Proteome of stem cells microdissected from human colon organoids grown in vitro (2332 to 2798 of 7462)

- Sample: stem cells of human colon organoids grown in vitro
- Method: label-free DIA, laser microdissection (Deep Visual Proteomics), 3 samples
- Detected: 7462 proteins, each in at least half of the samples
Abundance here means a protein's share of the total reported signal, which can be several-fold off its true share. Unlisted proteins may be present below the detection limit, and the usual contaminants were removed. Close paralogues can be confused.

| Rank | Symbol | Protein id | Amount (ppm) | Seen in |
| --- | --- | --- | --- | --- |
| 2332 | LYPLAL1 | Q5VWZ2 | 57 | 3/3 |
| 2333 | MRPS35 | P82673 | 57 | 3/3 |
| 2334 | DPF2 | Q92785 | 57 | 3/3 |
| 2335 | AP1S1 | P61966 | 57 | 3/3 |
| 2336 | STRN | O43815 | 57 | 3/3 |
| 2337 | SORBS3 | O60504 | 57 | 3/3 |
| 2338 | LUC7L | Q9NQ29 | 57 | 3/3 |
| 2339 | HSPA14 | Q0VDF9 | 57 | 3/3 |
| 2340 | APPL1 | Q9UKG1 | 57 | 3/3 |
| 2341 | AGFG1 | P52594 | 57 | 3/3 |
| 2342 | ACBD3 | Q9H3P7 | 57 | 3/3 |
| 2343 | PPCS | Q9HAB8 | 57 | 3/3 |
| 2344 | SCLY | Q96I15 | 57 | 3/3 |
| 2345 | RBM42 | Q9BTD8 | 57 | 3/3 |
| 2346 | DBNL | Q9UJU6 | 57 | 3/3 |
| 2347 | BAIAP2L1 | Q9UHR4 | 57 | 3/3 |
| 2348 | FGFBP1 | Q14512 | 57 | 3/3 |
| 2349 | TMEM87A | Q8NBN3 | 57 | 3/3 |
| 2350 | WASH3P/WASH2P | C4AMC7 | 57 | 3/3 |
| 2351 | PSME3IP1 | Q9GZU8 | 57 | 3/3 |
| 2352 | STAG2 | Q8N3U4 | 57 | 3/3 |
| 2353 | CALD1 | Q05682 | 56 | 3/3 |
| 2354 | UBAC2 | Q8NBM4 | 56 | 3/3 |
| 2355 | WDR82 | Q6UXN9 | 56 | 3/3 |
| 2356 | KIAA2013 | Q8IYS2 | 56 | 3/3 |
| 2357 | STK26 | Q9P289 | 56 | 3/3 |
| 2358 | BOP1 | Q14137 | 56 | 3/3 |
| 2359 | RNMT | O43148 | 56 | 3/3 |
| 2360 | FLNC | Q14315 | 56 | 3/3 |
| 2361 | CHMP4A | Q9BY43 | 56 | 3/3 |
| 2362 | OS9 | Q13438 | 56 | 3/3 |
| 2363 | PML | P29590 | 56 | 3/3 |
| 2364 | DDX39A | O00148 | 56 | 3/3 |
| 2365 | CCDC86 | Q9H6F5 | 56 | 3/3 |
| 2366 | MRPL23 | Q16540 | 56 | 3/3 |
| 2367 | PRC1 | O43663 | 56 | 3/3 |
| 2368 | CD63 | P08962 | 56 | 3/3 |
| 2369 | SYNM | O15061 | 56 | 2/3 |
| 2370 | GUSB | P08236 | 56 | 3/3 |
| 2371 | TANC1 | Q9C0D5 | 56 | 3/3 |
| 2372 | ARHGEF7 | Q14155 | 56 | 3/3 |
| 2373 | PWP2 | Q15269 | 56 | 3/3 |
| 2374 | PTPRF | P10586 | 56 | 3/3 |
| 2375 | ARID1A | O14497 | 56 | 3/3 |
| 2376 | FASTKD5 | Q7L8L6 | 56 | 3/3 |
| 2377 | PUS1 | Q9Y606 | 56 | 3/3 |
| 2378 | BACC1 | Q8IXM2 | 56 | 3/3 |
| 2379 | EXOSC7 | Q15024 | 56 | 3/3 |
| 2380 | NEDD4L | Q96PU5 | 56 | 3/3 |
| 2381 | PRPF38B | Q5VTL8 | 56 | 3/3 |
| 2382 | EXOSC8 | Q96B26 | 56 | 3/3 |
| 2383 | NBEAL2 | Q6ZNJ1 | 56 | 3/3 |
| 2384 | ELAPOR1 | Q6UXG2 | 55 | 3/3 |
| 2385 | NOL6 | Q9H6R4 | 55 | 3/3 |
| 2386 | SCARB1 | Q8WTV0 | 55 | 3/3 |
| 2387 | MAPRE3 | Q9UPY8 | 55 | 3/3 |
| 2388 | UTP6 | Q9NYH9 | 55 | 3/3 |
| 2389 | TRIP6 | Q15654 | 55 | 3/3 |
| 2390 | SCAF4 | O95104 | 55 | 3/3 |
| 2391 | SNX1 | Q13596 | 55 | 3/3 |
| 2392 | LRSAM1 | Q6UWE0 | 55 | 3/3 |
| 2393 | ARL2 | P36404 | 55 | 3/3 |
| 2394 | EXOC2 | Q96KP1 | 55 | 3/3 |
| 2395 | AHDC1 | Q5TGY3 | 55 | 3/3 |
| 2396 | SIN3A | Q96ST3 | 55 | 3/3 |
| 2397 | SEPTIN8 | Q92599 | 55 | 3/3 |
| 2398 | KRR1 | Q13601 | 55 | 3/3 |
| 2399 | COA4 | Q9NYJ1 | 55 | 3/3 |
| 2400 | EHD2 | Q9NZN4 | 55 | 3/3 |
| 2401 | CMTM4 | Q8IZR5 | 55 | 3/3 |
| 2402 | LRRC15 | Q8TF66 | 55 | 2/3 |
| 2403 | FADD | Q13158 | 55 | 3/3 |
| 2404 | EMG1 | Q92979 | 55 | 3/3 |
| 2405 | PIK3C2A | O00443 | 55 | 3/3 |
| 2406 | CNOT2 | Q9NZN8 | 54 | 3/3 |
| 2407 | DBR1 | Q9UK59 | 54 | 3/3 |
| 2408 | CAPN6 | Q9Y6Q1 | 54 | 3/3 |
| 2409 | CD2BP2 | O95400 | 54 | 3/3 |
| 2410 | PPHLN1 | Q8NEY8 | 54 | 3/3 |
| 2411 | FAHD2A | Q96GK7 | 54 | 3/3 |
| 2412 | MRPL39 | Q9NYK5 | 54 | 3/3 |
| 2413 | ADPRS | Q9NX46 | 54 | 3/3 |
| 2414 | TPP1 | O14773 | 54 | 3/3 |
| 2415 | EXOSC6 | Q5RKV6 | 54 | 3/3 |
| 2416 | AMACR | Q9UHK6 | 54 | 3/3 |
| 2417 | CANT1 | Q8WVQ1 | 54 | 3/3 |
| 2418 | RIOX1 | Q9H6W3 | 54 | 3/3 |
| 2419 | RPA3 | P35244 | 54 | 3/3 |
| 2420 | RAB13 | P51153 | 54 | 3/3 |
| 2421 | GPT2 | Q8TD30 | 54 | 3/3 |
| 2422 | ERBB2 | P04626 | 54 | 3/3 |
| 2423 | RNF39 | Q9H2S5 | 54 | 2/3 |
| 2424 | PRKACA | P17612 | 54 | 3/3 |
| 2425 | NCOA5 | Q9HCD5 | 54 | 3/3 |
| 2426 | SREK1 | Q8WXA9 | 54 | 3/3 |
| 2427 | IMUP | Q9GZP8 | 54 | 3/3 |
| 2428 | LRPAP1 | P30533 | 54 | 3/3 |
| 2429 | CRYL1 | Q9Y2S2 | 54 | 3/3 |
| 2430 | MGST3 | O14880 | 54 | 3/3 |
| 2431 | MT-CO1 | P00395 | 54 | 3/3 |
| 2432 | RASAL1 | O95294 | 54 | 3/3 |
| 2433 | POTEJ | P0CG39 | 54 | 3/3 |
| 2434 | VIRMA | Q69YN4 | 54 | 3/3 |
| 2435 | FUT3 | P21217 | 54 | 3/3 |
| 2436 | RBM12B | Q8IXT5 | 54 | 3/3 |
| 2437 | XPOT | O43592 | 53 | 3/3 |
| 2438 | NUP37 | Q8NFH4 | 53 | 3/3 |
| 2439 | RNF20 | Q5VTR2 | 53 | 3/3 |
| 2440 | GGA1 | Q9UJY5 | 53 | 3/3 |
| 2441 | MUCL1 | Q96DR8 | 53 | 3/3 |
| 2442 | CHTOP | Q9Y3Y2 | 53 | 3/3 |
| 2443 | PFDN4 | Q9NQP4 | 53 | 3/3 |
| 2444 | EPS15 | P42566 | 53 | 3/3 |
| 2445 | QPRT | Q15274 | 53 | 3/3 |
| 2446 | COL14A1 | Q05707 | 53 | 3/3 |
| 2447 | ATP6V1H | Q9UI12 | 53 | 3/3 |
| 2448 | EMILIN1 | Q9Y6C2 | 53 | 3/3 |
| 2449 | ACOT11 | Q8WXI4 | 53 | 3/3 |
| 2450 | DUSP23 | Q9BVJ7 | 53 | 3/3 |
| 2451 | EXOSC2 | Q13868 | 53 | 3/3 |
| 2452 | AZGP1 | P25311 | 53 | 3/3 |
| 2453 | RFC2 | P35250 | 53 | 3/3 |
| 2454 | REXO2 | Q9Y3B8 | 53 | 3/3 |
| 2455 | NUDCD2 | Q8WVJ2 | 53 | 3/3 |
| 2456 | NDRG3 | Q9UGV2 | 53 | 3/3 |
| 2457 | C4A | P0C0L4 | 53 | 3/3 |
| 2458 | CUL4A | Q13619 | 53 | 3/3 |
| 2459 | PITHD1 | Q9GZP4 | 53 | 3/3 |
| 2460 | AARSD1 | Q9BTE6 | 53 | 3/3 |
| 2461 | TSPO | P30536 | 53 | 3/3 |
| 2462 | YTHDF3 | Q7Z739 | 53 | 3/3 |
| 2463 | PALLD | Q8WX93 | 53 | 3/3 |
| 2464 | GNB2 | P62879 | 53 | 3/3 |
| 2465 | STAM | Q92783 | 53 | 3/3 |
| 2466 | ANKHD1 | Q8IWZ3 | 53 | 3/3 |
| 2467 | HDGFL2 | Q7Z4V5 | 53 | 3/3 |
| 2468 | PNKP | Q96T60 | 53 | 3/3 |
| 2469 | PHPT1 | Q9NRX4 | 53 | 3/3 |
| 2470 | FOXK1 | P85037 | 53 | 3/3 |
| 2471 | ARSL | P51690 | 53 | 3/3 |
| 2472 | PON2 | Q15165 | 53 | 3/3 |
| 2473 | PAPOLA | P51003 | 53 | 3/3 |
| 2474 | POLD2 | P49005 | 53 | 3/3 |
| 2475 | TYMP | P19971 | 53 | 3/3 |
| 2476 | MIA2 | Q96PC5 | 53 | 3/3 |
| 2477 | ETV6 | P41212 | 53 | 3/3 |
| 2478 | FTL | P02792 | 53 | 3/3 |
| 2479 | THOP1 | P52888 | 53 | 3/3 |
| 2480 | UBE3A | Q05086 | 52 | 3/3 |
| 2481 | MAP2K2 | P36507 | 52 | 3/3 |
| 2482 | PBDC1 | Q9BVG4 | 52 | 3/3 |
| 2483 | NADSYN1 | Q6IA69 | 52 | 3/3 |
| 2484 | DHFR | P00374 | 52 | 3/3 |
| 2485 | UBA6 | A0AVT1 | 52 | 3/3 |
| 2486 | PAWR | Q96IZ0 | 52 | 3/3 |
| 2487 | DDR1 | Q08345 | 52 | 3/3 |
| 2488 | PRRC2A | P48634 | 52 | 3/3 |
| 2489 | NAA50 | Q9GZZ1 | 52 | 3/3 |
| 2490 | RHEB | Q15382 | 52 | 3/3 |
| 2491 | ASH2L | Q9UBL3 | 52 | 3/3 |
| 2492 | YBX3 | P16989 | 52 | 3/3 |
| 2493 | NECAP2 | Q9NVZ3 | 52 | 3/3 |
| 2494 | TOMM5 | Q8N4H5 | 52 | 3/3 |
| 2495 | ARL8B | Q9NVJ2 | 52 | 3/3 |
| 2496 | ADH7 | P40394 | 52 | 3/3 |
| 2497 | EEA1 | Q15075 | 52 | 3/3 |
| 2498 | NEBL | O76041 | 52 | 3/3 |
| 2499 | SDF2L1 | Q9HCN8 | 52 | 3/3 |
| 2500 | GPRC5A | Q8NFJ5 | 52 | 3/3 |
| 2501 | ALG5 | Q9Y673 | 52 | 3/3 |
| 2502 | PCNT | O95613 | 52 | 3/3 |
| 2503 | HMOX2 | P30519 | 52 | 3/3 |
| 2504 | PPP1R10 | Q96QC0 | 52 | 3/3 |
| 2505 | GDI1 | P31150 | 52 | 3/3 |
| 2506 | RDH14 | Q9HBH5 | 52 | 3/3 |
| 2507 | HSD17B11 | Q8NBQ5 | 52 | 3/3 |
| 2508 | PIH1D1 | Q9NWS0 | 52 | 3/3 |
| 2509 | ZMAT2 | Q96NC0 | 51 | 3/3 |
| 2510 | HSPB6 | O14558 | 51 | 2/3 |
| 2511 | NT5C | Q8TCD5 | 51 | 3/3 |
| 2512 | PRKAG1 | P54619 | 51 | 3/3 |
| 2513 | AUH | Q13825 | 51 | 3/3 |
| 2514 | SMARCA4 | P51532 | 51 | 3/3 |
| 2515 | SDCBP | O00560 | 51 | 3/3 |
| 2516 | ARHGEF16 | Q5VV41 | 51 | 3/3 |
| 2517 | REPS1 | Q96D71 | 51 | 3/3 |
| 2518 | CHORDC1 | Q9UHD1 | 51 | 3/3 |
| 2519 | CTNNBL1 | Q8WYA6 | 51 | 3/3 |
| 2520 | KIF13B | Q9NQT8 | 51 | 3/3 |
| 2521 | NOC2L | Q9Y3T9 | 51 | 3/3 |
| 2522 | GOLIM4 | O00461 | 51 | 3/3 |
| 2523 | TUBB3 | Q13509 | 51 | 3/3 |
| 2524 | STX12 | Q86Y82 | 51 | 3/3 |
| 2525 | ITPRID2 | P28290 | 51 | 3/3 |
| 2526 | BNIP1 | Q12981 | 51 | 3/3 |
| 2527 | ZCCHC8 | Q6NZY4 | 51 | 3/3 |
| 2528 | ATL3 | Q6DD88 | 51 | 3/3 |
| 2529 | KNOP1 | Q1ED39 | 51 | 3/3 |
| 2530 | SH3GLB1 | Q9Y371 | 51 | 3/3 |
| 2531 | LARP7 | Q4G0J3 | 51 | 3/3 |
| 2532 | MPG | P29372 | 51 | 3/3 |
| 2533 | MACF1 | Q9UPN3 | 51 | 3/3 |
| 2534 | AIDA | Q96BJ3 | 51 | 3/3 |
| 2535 | MPHOSPH10 | O00566 | 51 | 3/3 |
| 2536 | ALG1 | Q9BT22 | 51 | 3/3 |
| 2537 | GHITM | Q9H3K2 | 51 | 3/3 |
| 2538 | NAA25 | Q14CX7 | 51 | 3/3 |
| 2539 | GTF2B | Q00403 | 51 | 3/3 |
| 2540 | MECR | Q9BV79 | 51 | 3/3 |
| 2541 | IWS1 | Q96ST2 | 51 | 3/3 |
| 2542 | KPNA6 | O60684 | 51 | 3/3 |
| 2543 | ZC3H14 | Q6PJT7 | 51 | 3/3 |
| 2544 | GADD45GIP1 | Q8TAE8 | 51 | 3/3 |
| 2545 | ABLIM1 | O14639 | 51 | 3/3 |
| 2546 | DAG1 | Q14118 | 51 | 3/3 |
| 2547 | SC5D | O75845 | 51 | 3/3 |
| 2548 | GNAQ | P50148 | 51 | 3/3 |
| 2549 | PIN4 | Q9Y237 | 51 | 3/3 |
| 2550 | CHRAC1 | Q9NRG0 | 50 | 3/3 |
| 2551 | FUT8 | Q9BYC5 | 50 | 3/3 |
| 2552 | HLA-C | P10321 | 50 | 3/3 |
| 2553 | CPSF2 | Q9P2I0 | 50 | 3/3 |
| 2554 | TTC19 | Q6DKK2 | 50 | 3/3 |
| 2555 | ATP6V1F | Q16864 | 50 | 3/3 |
| 2556 | PADI2 | Q9Y2J8 | 50 | 3/3 |
| 2557 | SRPK2 | P78362 | 50 | 3/3 |
| 2558 | ARMC10 | Q8N2F6 | 50 | 3/3 |
| 2559 | NACC1 | Q96RE7 | 50 | 3/3 |
| 2560 | PPP1R2 | P41236 | 50 | 3/3 |
| 2561 | BLOC1S3 | Q6QNY0 | 50 | 3/3 |
| 2562 | PRTFDC1 | Q9NRG1 | 50 | 3/3 |
| 2563 | SULT2B1 | O00204 | 50 | 3/3 |
| 2564 | GMPR2 | Q9P2T1 | 50 | 3/3 |
| 2565 | ACSS1 | Q9NUB1 | 50 | 3/3 |
| 2566 | HID1 | Q8IV36 | 50 | 3/3 |
| 2567 | PIP4K2C | Q8TBX8 | 50 | 3/3 |
| 2568 | GCLC | P48506 | 50 | 3/3 |
| 2569 | GLRX | P35754 | 50 | 3/3 |
| 2570 | RNASEH2C | Q8TDP1 | 50 | 3/3 |
| 2571 | YTHDF2 | Q9Y5A9 | 50 | 3/3 |
| 2572 | NAE1 | Q13564 | 50 | 3/3 |
| 2573 | CFDP1 | Q9UEE9 | 50 | 3/3 |
| 2574 | CD99 | P14209 | 50 | 3/3 |
| 2575 | LCLAT1 | Q6UWP7 | 50 | 3/3 |
| 2576 | PRRC1 | Q96M27 | 50 | 3/3 |
| 2577 | DPEP1 | P16444 | 50 | 3/3 |
| 2578 | SLC25A4 | P12235 | 50 | 3/3 |
| 2579 | HMBS | P08397 | 49 | 3/3 |
| 2580 | ERG28 | Q9UKR5 | 49 | 3/3 |
| 2581 | PUS7 | Q96PZ0 | 49 | 3/3 |
| 2582 | ENO2 | P09104 | 49 | 3/3 |
| 2583 | ZNF638 | Q14966 | 49 | 3/3 |
| 2584 | IL1RN | P18510 | 49 | 3/3 |
| 2585 | CDC42BPB | Q9Y5S2 | 49 | 3/3 |
| 2586 | VPS13C | Q709C8 | 49 | 3/3 |
| 2587 | ABCF2 | Q9UG63 | 49 | 3/3 |
| 2588 | APOO | Q9BUR5 | 49 | 3/3 |
| 2589 | FAAH | O00519 | 49 | 3/3 |
| 2590 | DNAJA3 | Q96EY1 | 49 | 3/3 |
| 2591 | CLDN2 | P57739 | 49 | 3/3 |
| 2592 | ACTBL2 | Q562R1 | 49 | 3/3 |
| 2593 | PIK3C3 | Q8NEB9 | 49 | 3/3 |
| 2594 | NEK9 | Q8TD19 | 49 | 3/3 |
| 2595 | OGA | O60502 | 49 | 3/3 |
| 2596 | CSNK1D | P48730 | 49 | 3/3 |
| 2597 | FDX1 | P10109 | 49 | 3/3 |
| 2598 | NUDT16 | Q96DE0 | 49 | 3/3 |
| 2599 | FAHD1 | Q6P587 | 49 | 3/3 |
| 2600 | RMDN1 | Q96DB5 | 49 | 3/3 |
| 2601 | CCNK | O75909 | 49 | 3/3 |
| 2602 | SNRPC | P09234 | 49 | 3/3 |
| 2603 | ABCC1 | P33527 | 49 | 3/3 |
| 2604 | VAC14 | Q08AM6 | 49 | 3/3 |
| 2605 | MAP1S | Q66K74 | 49 | 3/3 |
| 2606 | UTP14A | Q9BVJ6 | 49 | 3/3 |
| 2607 | DCDC2 | Q9UHG0 | 49 | 3/3 |
| 2608 | DHRS4 | Q9BTZ2 | 49 | 3/3 |
| 2609 | HEPH | Q9BQS7 | 49 | 3/3 |
| 2610 | SLC27A2 | O14975 | 49 | 3/3 |
| 2611 | ALPG | P10696 | 49 | 2/3 |
| 2612 | TOM1L2 | Q6ZVM7 | 49 | 3/3 |
| 2613 | GCC1 | Q96CN9 | 49 | 3/3 |
| 2614 | UBXN4 | Q92575 | 49 | 3/3 |
| 2615 | LRRC1 | Q9BTT6 | 49 | 3/3 |
| 2616 | ATP5MK | Q96IX5 | 49 | 3/3 |
| 2617 | NDUFB6 | O95139 | 48 | 3/3 |
| 2618 | SYNGR2 | O43760 | 48 | 3/3 |
| 2619 | GATB | O75879 | 48 | 3/3 |
| 2620 | ZNF598 | Q86UK7 | 48 | 3/3 |
| 2621 | DARS2 | Q6PI48 | 48 | 3/3 |
| 2622 | KPNA1 | P52294 | 48 | 3/3 |
| 2623 | LCK | P06239 | 48 | 3/3 |
| 2624 | IMPA2 | O14732 | 48 | 3/3 |
| 2625 | CUL3 | Q13618 | 48 | 3/3 |
| 2626 | SCFD1 | Q8WVM8 | 48 | 3/3 |
| 2627 | SQSTM1 | Q13501 | 48 | 3/3 |
| 2628 | CTR9 | Q6PD62 | 48 | 3/3 |
| 2629 | PBRM1 | Q86U86 | 48 | 3/3 |
| 2630 | MRPS9 | P82933 | 48 | 3/3 |
| 2631 | MRC1 | P22897 | 48 | 3/3 |
| 2632 | RABIF | P47224 | 48 | 3/3 |
| 2633 | STAMBP | O95630 | 48 | 3/3 |
| 2634 | XPC | Q01831 | 48 | 3/3 |
| 2635 | RNF214 | Q8ND24 | 48 | 3/3 |
| 2636 | DCTN4 | Q9UJW0 | 48 | 3/3 |
| 2637 | PTGES2 | Q9H7Z7 | 48 | 3/3 |
| 2638 | HARS2 | P49590 | 48 | 3/3 |
| 2639 | GSK3B | P49841 | 48 | 3/3 |
| 2640 | MRPL44 | Q9H9J2 | 48 | 3/3 |
| 2641 | COPG2 | Q9UBF2 | 48 | 3/3 |
| 2642 | HNMT | P50135 | 48 | 3/3 |
| 2643 | LAMTOR5 | O43504 | 48 | 3/3 |
| 2644 | ITM2C | Q9NQX7 | 48 | 3/3 |
| 2645 | HMG20A | Q9NP66 | 48 | 3/3 |
| 2646 | MIPEP | Q99797 | 48 | 3/3 |
| 2647 | ARHGEF10L | Q9HCE6 | 48 | 3/3 |
| 2648 | VAMP3 | Q15836 | 48 | 3/3 |
| 2649 | EPX | P11678 | 48 | 2/3 |
| 2650 | FBXL8 | Q96CD0 | 48 | 3/3 |
| 2651 | EMC2 | Q15006 | 48 | 3/3 |
| 2652 | DDB2 | Q92466 | 48 | 3/3 |
| 2653 | LMCD1 | Q9NZU5 | 48 | 3/3 |
| 2654 | NUDT19 | A8MXV4 | 48 | 3/3 |
| 2655 | HMGN5 | P82970 | 48 | 3/3 |
| 2656 | HECW2 | Q9P2P5 | 48 | 3/3 |
| 2657 | GALK2 | Q01415 | 48 | 3/3 |
| 2658 | PSMD10 | O75832 | 48 | 3/3 |
| 2659 | MAN2A1 | Q16706 | 48 | 3/3 |
| 2660 | HERC4 | Q5GLZ8 | 48 | 3/3 |
| 2661 | BLOC1S2 | Q6QNY1 | 48 | 3/3 |
| 2662 | ACTA1 | P68133 | 48 | 3/3 |
| 2663 | FMR1 | Q06787 | 48 | 3/3 |
| 2664 | EXT2 | Q93063 | 47 | 3/3 |
| 2665 | SEC11C | Q9BY50 | 47 | 3/3 |
| 2666 | TOMM6 | Q96B49 | 47 | 3/3 |
| 2667 | CYSTM1 | Q9H1C7 | 47 | 3/3 |
| 2668 | BRD4 | O60885 | 47 | 3/3 |
| 2669 | COG6 | Q9Y2V7 | 47 | 3/3 |
| 2670 | PEX14 | O75381 | 47 | 3/3 |
| 2671 | NCOR1 | O75376 | 47 | 3/3 |
| 2672 | DNAJC19 | Q96DA6 | 47 | 3/3 |
| 2673 | CRK | P46108 | 47 | 3/3 |
| 2674 | RELA | Q04206 | 47 | 3/3 |
| 2675 | GSDMA | Q96QA5 | 47 | 3/3 |
| 2676 | TMA16 | Q96EY4 | 47 | 3/3 |
| 2677 | WDR33 | Q9C0J8 | 47 | 3/3 |
| 2678 | AIFM2 | Q9BRQ8 | 47 | 3/3 |
| 2679 | OGN | P20774 | 47 | 2/3 |
| 2680 | XAB2 | Q9HCS7 | 47 | 3/3 |
| 2681 | TSR1 | Q2NL82 | 47 | 3/3 |
| 2682 | ADGB | Q8N7X0 | 47 | 3/3 |
| 2683 | MRPL28 | Q13084 | 47 | 3/3 |
| 2684 | NCK2 | O43639 | 47 | 3/3 |
| 2685 | DCTD | P32321 | 47 | 3/3 |
| 2686 | GAPVD1 | Q14C86 | 47 | 3/3 |
| 2687 | VTI1B | Q9UEU0 | 47 | 3/3 |
| 2688 | XRCC1 | P18887 | 47 | 3/3 |
| 2689 | IBA57 | Q5T440 | 47 | 3/3 |
| 2690 | GPX4 | P36969 | 47 | 3/3 |
| 2691 | AVL9 | Q8NBF6 | 47 | 3/3 |
| 2692 | PPP5C | P53041 | 47 | 3/3 |
| 2693 | BMS1 | Q14692 | 47 | 3/3 |
| 2694 | PDCL3 | Q9H2J4 | 47 | 3/3 |
| 2695 | UTP18 | Q9Y5J1 | 47 | 3/3 |
| 2696 | CSTF2T | Q9H0L4 | 47 | 3/3 |
| 2697 | SNAP29 | O95721 | 47 | 3/3 |
| 2698 | SMCHD1 | A6NHR9 | 47 | 3/3 |
| 2699 | GPAA1 | O43292 | 47 | 3/3 |
| 2700 | LIG3 | P49916 | 47 | 3/3 |
| 2701 | TACO1 | Q9BSH4 | 46 | 3/3 |
| 2702 | SMPD4 | Q9NXE4 | 46 | 3/3 |
| 2703 | CUL5 | Q93034 | 46 | 3/3 |
| 2704 | GTF3C2 | Q8WUA4 | 46 | 3/3 |
| 2705 | SORT1 | Q99523 | 46 | 3/3 |
| 2706 | CHD1L | Q86WJ1 | 46 | 3/3 |
| 2707 | WASL | O00401 | 46 | 3/3 |
| 2708 | CEBPZ | Q03701 | 46 | 3/3 |
| 2709 | MEP1B | Q16820 | 46 | 2/3 |
| 2710 | CDK9 | P50750 | 46 | 3/3 |
| 2711 | YY1 | P25490 | 46 | 3/3 |
| 2712 | MAIP1 | Q8WWC4 | 46 | 3/3 |
| 2713 | NFS1 | Q9Y697 | 46 | 3/3 |
| 2714 | LYAR | Q9NX58 | 46 | 3/3 |
| 2715 | VANGL1 | Q8TAA9 | 46 | 3/3 |
| 2716 | ZMPSTE24 | O75844 | 46 | 3/3 |
| 2717 | EIF3M | Q7L2H7 | 46 | 3/3 |
| 2718 | GALT | P07902 | 46 | 3/3 |
| 2719 | PTPA | Q15257 | 46 | 3/3 |
| 2720 | TRIP10 | Q15642 | 46 | 3/3 |
| 2721 | CIAO1 | O76071 | 46 | 3/3 |
| 2722 | GLYR1 | Q49A26 | 46 | 3/3 |
| 2723 | PLOD2 | O00469 | 46 | 3/3 |
| 2724 | PBXIP1 | Q96AQ6 | 46 | 3/3 |
| 2725 | GTF3C5 | Q9Y5Q8 | 46 | 3/3 |
| 2726 | LAMP2 | P13473 | 46 | 3/3 |
| 2727 | ITGAV | P06756 | 46 | 3/3 |
| 2728 | MRPL54 | Q6P161 | 46 | 3/3 |
| 2729 | RPL39/RPL39P5 | P62891 | 46 | 3/3 |
| 2730 | FBXO22 | Q8NEZ5 | 46 | 3/3 |
| 2731 | TNS4 | Q8IZW8 | 46 | 3/3 |
| 2732 | MAGED2 | Q9UNF1 | 46 | 3/3 |
| 2733 | NEMF | O60524 | 46 | 3/3 |
| 2734 | PELP1 | Q8IZL8 | 46 | 3/3 |
| 2735 | AFG2A | Q8NB90 | 46 | 3/3 |
| 2736 | SORL1 | Q92673 | 46 | 3/3 |
| 2737 | DHX30 | Q7L2E3 | 46 | 3/3 |
| 2738 | FAM50A | Q14320 | 46 | 3/3 |
| 2739 | SUMF2 | Q8NBJ7 | 46 | 3/3 |
| 2740 | LZTFL1 | Q9NQ48 | 46 | 3/3 |
| 2741 | UBASH3B | Q8TF42 | 46 | 3/3 |
| 2742 | KIAA0319L | Q8IZA0 | 46 | 3/3 |
| 2743 | NSA2 | O95478 | 46 | 3/3 |
| 2744 | PITPNA | Q00169 | 46 | 3/3 |
| 2745 | PDXP | Q96GD0 | 46 | 3/3 |
| 2746 | ZNF622 | Q969S3 | 46 | 3/3 |
| 2747 | NELFA | Q9H3P2 | 46 | 3/3 |
| 2748 | SCYL1 | Q96KG9 | 46 | 3/3 |
| 2749 | MCAT | Q8IVS2 | 45 | 3/3 |
| 2750 | AP3M1 | Q9Y2T2 | 45 | 3/3 |
| 2751 | PRPS1 | P60891 | 45 | 3/3 |
| 2752 | EHMT2 | Q96KQ7 | 45 | 3/3 |
| 2753 | GSTZ1 | O43708 | 45 | 3/3 |
| 2754 | MRM3 | Q9HC36 | 45 | 3/3 |
| 2755 | ACSF2 | Q96CM8 | 45 | 3/3 |
| 2756 | GATA6 | Q92908 | 45 | 3/3 |
| 2757 | CSNK2A2 | P19784 | 45 | 3/3 |
| 2758 | RABGGTB | P53611 | 45 | 3/3 |
| 2759 | MPI | P34949 | 45 | 3/3 |
| 2760 | HSPBP1 | Q9NZL4 | 45 | 3/3 |
| 2761 | CYBA | P13498 | 45 | 3/3 |
| 2762 | RPAP3 | Q9H6T3 | 45 | 3/3 |
| 2763 | RPP30 | P78346 | 45 | 3/3 |
| 2764 | PARD3 | Q8TEW0 | 45 | 3/3 |
| 2765 | DAP | P51397 | 45 | 3/3 |
| 2766 | CLPB | Q9H078 | 45 | 3/3 |
| 2767 | MRPS30 | Q9NP92 | 45 | 3/3 |
| 2768 | PPP4R3A | Q6IN85 | 45 | 3/3 |
| 2769 | WIPF2 | Q8TF74 | 45 | 3/3 |
| 2770 | KDM5C | P41229 | 45 | 3/3 |
| 2771 | WNK2 | Q9Y3S1 | 45 | 3/3 |
| 2772 | EXOC1 | Q9NV70 | 45 | 3/3 |
| 2773 | RECQL | P46063 | 45 | 3/3 |
| 2774 | SLAIN2 | Q9P270 | 45 | 3/3 |
| 2775 | ETFDH | Q16134 | 45 | 3/3 |
| 2776 | NDUFB7 | P17568 | 45 | 3/3 |
| 2777 | TSC22D4 | Q9Y3Q8 | 45 | 3/3 |
| 2778 | MUC5AC | P98088 | 45 | 3/3 |
| 2779 | PRR15 | Q8IV56 | 45 | 3/3 |
| 2780 | NDUFS5 | O43920 | 45 | 3/3 |
| 2781 | TMEM87B | Q96K49 | 45 | 3/3 |
| 2782 | BPHL | Q86WA6 | 45 | 3/3 |
| 2783 | HELLS | Q9NRZ9 | 45 | 3/3 |
| 2784 | ELP1 | O95163 | 45 | 3/3 |
| 2785 | CCDC25 | Q86WR0 | 45 | 3/3 |
| 2786 | SERPINE2 | P07093 | 45 | 3/3 |
| 2787 | AKAP8 | O43823 | 45 | 3/3 |
| 2788 | SYMPK | Q92797 | 45 | 3/3 |
| 2789 | RPL37A | P61513 | 45 | 3/3 |
| 2790 | NT5C3A | Q9H0P0 | 45 | 3/3 |
| 2791 | GOLGA4 | Q13439 | 45 | 3/3 |
| 2792 | L2HGDH | Q9H9P8 | 45 | 3/3 |
| 2793 | PGP | A6NDG6 | 45 | 3/3 |
| 2794 | AARS2 | Q5JTZ9 | 45 | 3/3 |
| 2795 | NKRF | O15226 | 45 | 3/3 |
| 2796 | ABCC3 | O15438 | 44 | 3/3 |
| 2797 | HPDL | Q96IR7 | 44 | 3/3 |
| 2798 | GATAD2B | Q8WXI9 | 44 | 3/3 |